**ydbB – Uncharacterized protein YdbB in Bacillus subtilis**

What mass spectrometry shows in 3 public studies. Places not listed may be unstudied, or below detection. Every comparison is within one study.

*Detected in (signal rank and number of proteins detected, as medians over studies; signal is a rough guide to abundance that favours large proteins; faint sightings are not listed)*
- cultured cells  no. 1100 of 1600 (1 study)
- pellicle biofilm  no. 1600 of 2500 (1 study)

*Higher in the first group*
- 3% ethanol (60 min) vs untreated, in stressosome deletion strain, in Bacillus subtilis PY79 cells with clean deletion of rsbRA-rsbS and all other stressosome components: quantified only in Deletion ethanol (n=3)